# CTHT_0037840 (Vacuolar protein sorting-associated protein 17) in Chaetomium thermophilum

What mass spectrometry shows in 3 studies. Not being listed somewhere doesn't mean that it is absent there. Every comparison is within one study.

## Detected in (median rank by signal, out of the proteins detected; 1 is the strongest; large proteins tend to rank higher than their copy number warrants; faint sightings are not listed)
* cultured cells	rank 750 of 5000 (1 study)
* mycelium	rank 920 of 3700 (1 study)

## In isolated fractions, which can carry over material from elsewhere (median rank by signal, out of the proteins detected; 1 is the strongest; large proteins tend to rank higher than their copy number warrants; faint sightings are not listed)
* cultured cells, high-molecular-weight SEC fractions	rank 700 of 3000 (1 study)